**NEDD8-activating enzyme E1 catalytic subunit (UBA3), Macaca fascicularis [I7GJ84]**

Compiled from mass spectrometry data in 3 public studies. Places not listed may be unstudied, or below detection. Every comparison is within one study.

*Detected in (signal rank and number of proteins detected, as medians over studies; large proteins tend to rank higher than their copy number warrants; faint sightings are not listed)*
- spinal cord | rank 1300 of 5200 (1 study)
- cerebral cortex | rank 1600 of 5300 (1 study)
- liver | rank 3000 of 4300 (1 study)

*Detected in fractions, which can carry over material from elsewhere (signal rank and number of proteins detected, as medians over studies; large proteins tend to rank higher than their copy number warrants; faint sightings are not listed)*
- cerebral cortex, synaptosomes | rank 2000 of 7900 (1 study)